Tex44 – Testis-expressed protein 44, Mus musculus

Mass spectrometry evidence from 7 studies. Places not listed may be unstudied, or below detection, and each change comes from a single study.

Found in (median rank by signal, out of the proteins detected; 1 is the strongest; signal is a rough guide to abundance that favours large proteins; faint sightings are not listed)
  sperm — rank 1500 of 4200 (3 studies, 1300 to 1500)
  testis — rank 2400 of 5100 (2 studies, 120 to 4800)
  NIH-3T3 cells — rank 2700 of 5700 (1 study)

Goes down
  testes of adult mice | Mov10l1 conditional knockout vs littermate control | quantified only in Control (n=5)